== EIF3H – Eukaryotic translation initiation factor 3 subunit H, Equus caballus ==

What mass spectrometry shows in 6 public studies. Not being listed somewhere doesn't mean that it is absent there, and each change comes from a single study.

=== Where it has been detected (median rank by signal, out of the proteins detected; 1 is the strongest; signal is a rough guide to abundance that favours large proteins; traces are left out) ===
- myofibroblasts | rank 760 of 3200 (1 study)
- right ventricle | rank 930 of 4600 (1 study)
- endometrium | rank 1000 of 2000 (1 study)
- right atrium | rank 1500 of 3900 (2 studies, 1100 to 1900)
- left atrium | rank 1500 of 3800 (2 studies, 1100 to 1900)
- left ventricle | rank 1500 of 3600 (2 studies, 1200 to 1800)
- articular cartilage | rank 1400 of 3000 (1 study)
- common digital extensor tendon | rank 2000 of 3800 (1 study)
- deep digital flexor tendon | rank 2100 of 3900 (1 study)
- superficial digital flexor tendon | rank 2300 of 4600 (1 study)